# ppiaa (Peptidyl-prolyl cis-trans isomerase) in Danio rerio

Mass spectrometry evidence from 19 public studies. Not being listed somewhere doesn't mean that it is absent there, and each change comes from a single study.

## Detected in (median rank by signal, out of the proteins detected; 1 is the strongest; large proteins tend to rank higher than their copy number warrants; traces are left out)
PAC2 cells  #7 of 6400 (1 study)
endothelial cells  #14 of 2000 (1 study)
embryo  #52 of 1000 (2 studies, 48 to 57)
testis  #75 of 1100 (1 study)
liver  #130 of 3000 (2 studies, 110 to 150)
telencephalon  #67 of 700 (1 study)
larva  #160 of 3700 (2 studies, 120 to 200)
atrium  #240 of 5300 (1 study)
tectum and habenula  #90 of 720 (1 study)
ventricle  #280 of 5000 (1 study)
sperm  #270 of 4700 (1 study)
larval trunk  #320 of 5700 (1 study)
eye  #190 of 1700 (2 studies, 170 to 220)
medulla oblongata  #120 of 580 (1 study)
heart  #340 of 1200 (1 study)
heart atrium  #290 of 830 (1 study)
gastrointestinal tract  #590 of 1700 (1 study)

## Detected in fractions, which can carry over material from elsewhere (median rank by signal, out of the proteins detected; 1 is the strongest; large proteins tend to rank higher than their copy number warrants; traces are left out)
lens, cortex  #180 of 1600 (1 study)
brain, myelin  #130 of 480 (1 study)
lens, nucleus  #240 of 1500 (1 study)